Homo sapiens CLCA2 Calcium-activated chloride channel regulator 2 [Q9UQC9]

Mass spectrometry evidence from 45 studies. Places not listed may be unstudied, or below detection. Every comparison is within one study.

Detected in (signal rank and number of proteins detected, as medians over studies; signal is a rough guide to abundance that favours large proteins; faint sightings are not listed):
N/TERT-1 keratinocytes  rank 720 of 6900 (1 study)
anterior lens capsule  rank 690 of 5500 (1 study)
epidermis of skin equivalent  rank 930 of 3700 (1 study)
tumor interstitial fluid  rank 830 of 2200 (1 study)
craniopharyngioma  rank 1300 of 5300 (1 study)
skin organoid epidermis  rank 1500 of 7100 (1 study)
urothelial cells  rank 1800 of 7500 (1 study)
organotypic epidermis  rank 1700 of 6700 (1 study)
urothelial cells (Homo sapiens with BK polyomavirus)  rank 1900 of 7500 (1 study)
bronchial epithelial cells  rank 2000 of 4600 (2 studies, 1500 to 2600)
esophagus  rank 2300 of 5800 (3 studies, 1000 to 3700)
bronchoalveolar lavage fluid  rank 1400 of 2000 (1 study)
head and neck squamous cell carcinoma tumor  rank 3000 of 9200 (1 study)
MCF10A cells  rank 2500 of 6300 (5 studies, 1500 to 3500)
skin  rank 1900 of 3400 (5 studies, 870 to 3400)
esophageal epithelium  rank 1600 of 2500 (1 study)
oral squamous cell carcinoma  rank 2400 of 4600 (1 study)
bronchial epithelial cells (Homo sapiens with Severe acute respiratory syndrome-related coronavirus)  rank 3000 of 5400 (1 study)
limbal epithelial stem cells  rank 2700 of 4100 (1 study)
keratinocytes  rank 3000 of 4900 (1 study)
lung  rank 3900 of 7800 (2 studies, 1700 to 6000)
bronchial epithelial cells (Homo sapiens with Severe acute respiratory syndrome coronavirus 2)  rank 3300 of 5400 (1 study)
low-grade serous ovarian carcinoma cell lines  rank 3600 of 5500 (1 study)
cultured breast cell line  rank 4300 of 6900 (1 study)
liver sinusoidal endothelial cells  rank 4600 of 6800 (1 study)

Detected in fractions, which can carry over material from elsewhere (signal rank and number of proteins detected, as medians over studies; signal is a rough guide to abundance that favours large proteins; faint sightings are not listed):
N/TERT keratinocytes, cell surface  rank 81 of 2800 (1 study)
skin, amyloid fibril extract  rank 310 of 1900 (1 study)
HBEC34-KT cells, culture medium  rank 1100 of 5000 (1 study)

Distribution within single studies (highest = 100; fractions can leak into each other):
MDA-MB-453 cells 100, SUM185PE cells 9, MDA-MB-231 cells 8, BT-549 cells 8, down to HCC2157 cells 8
MDA-MB-453 cells extracellular vesicles 100, ZR-75 cells extracellular vesicles 19, MDA-MB-231 cells extracellular vesicles 15, MCF7 cells extracellular vesicles 10

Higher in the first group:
surgically resected breast tissue from patients with triple-negative breast cancer; triple-negative breast tumor vs matched adjacent non-tumor tissue: 7.6-fold (n=9)
laser-microdissected inner epidermis (excluding stratum corneum) of human skin biopsies; lesional vs non-lesional skin of psoriasis patients: 1.6-fold (n=8)
laser-microdissected inner epidermis (excluding stratum corneum) of human skin biopsies; lesional psoriasis skin vs healthy control skin: 1.8-fold (n=8)
early-stage non-small cell lung cancer tumours; squamous cell carcinoma vs adenocarcinoma: 4.4-fold (n=32)

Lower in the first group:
primary normal human bronchial epithelial cells (NHBE) grown in culture; SARS-CoV infection vs mock, both vehicle-treated: 1.7-fold (n=6)
primary normal human bronchial epithelial cells (NHBE) grown in culture; SARS-CoV-2 infection vs mock, both vehicle-treated: 2.3-fold (n=6)
FACS-sorted green-labelled human M1B26 cells (transformed MCF10A derivative) vs FACS-sorted red-labelled human MCF10A breast epithelial cells; transformed M1B26 cells vs MCF10A cells: 1.7-fold (n=5)
human MCF10A cells; TGF-β1 (10 days) vs untreated: 1.9-fold (n=2)
in vitro differentiated human SGBS adipocytes; 10 µM TBBPA vs DMSO (4 days): 3.3-fold (n=4)
in vitro differentiated human SGBS adipocytes; rosiglitazone vs DMSO (8 days): 5.4-fold (n=3)
in vitro differentiated human SGBS adipocytes; 10 µM TBBPS vs DMSO (8 days): 5.3-fold (n=4)
in vitro differentiated human SGBS adipocytes; 10 µM TCBPS vs DMSO (8 days): 3.8-fold (n=4)
human SH-SY5Y neuroblastoma cells; differentiation for 10 days vs undifferentiated, wild type: quantified only in WT undifferentiated (n=3)

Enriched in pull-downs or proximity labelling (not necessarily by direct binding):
streptavidin pull-downs of surface proximity-biotinylated proteins from human BLM melanoma cells; anti-PD-L1 proximity biotinylation pull-down vs IgG1 isotype control: quantified only in anti-PD-L1 (n=3)

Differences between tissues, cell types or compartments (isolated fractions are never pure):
Homo sapiens extracellular vesicles; MDA-MB-453 exosomes vs MCF7 exosomes: 11-fold higher (n=4)